Title: FHY1 Flavin mononucleotide hydrolase 1, chloroplatic, Arabidopsis thaliana

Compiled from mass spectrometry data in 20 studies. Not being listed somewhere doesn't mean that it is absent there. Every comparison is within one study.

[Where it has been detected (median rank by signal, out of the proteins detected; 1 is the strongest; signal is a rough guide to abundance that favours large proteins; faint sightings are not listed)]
leaf epidermis (Arabidopsis thaliana with Fusarium graminearum): no. 1500 of 3600 (1 study)
leaf: no. 1700 of 3000 (4 studies, 1400 to 1900)
leaf epidermis: no. 2000 of 3700 (1 study)
seedling: no. 2600 of 6000 (6 studies, 2100 to 4600)
whole plant: no. 2800 of 5600 (4 studies, 2400 to 4500)
shoot: no. 2900 of 5200 (2 studies, 2200 to 3600)

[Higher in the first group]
24 h white light vs 0 h (etiolated) [whole seedlings of Arabidopsis thaliana Col-0 grown 3 days in the dark]: 3.5× (n=3)
48 h white light vs 0 h (etiolated) [whole seedlings of Arabidopsis thaliana Col-0 grown 3 days in the dark]: 7.6× (n=3)
72 h white light vs 0 h (etiolated) [whole seedlings of Arabidopsis thaliana Col-0 grown 3 days in the dark]: 11× (n=3)
96 h white light vs 0 h (etiolated) [whole seedlings of Arabidopsis thaliana Col-0 grown 3 days in the dark]: 13× (n=3)

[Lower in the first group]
ciaf1-1 mutant vs wild type Col-0 [leaves of mature rosette of Arabidopsis thaliana]: 1.9× (n=2)
150 mM NaCl for 2 days vs untreated, in Col-0 [seedlings of Arabidopsis thaliana Col-0]: 2.5× (n=3)
lincomycin vs untreated, in gun1-102 mutant [6-day-old Arabidopsis thaliana gun1-102 mutant seedlings]: quantified only in gun1 control (n=3)
nitrogen starvation vs control with nitrogen, in atg7 knockout [Arabidopsis thaliana plants]: 5× (n=4)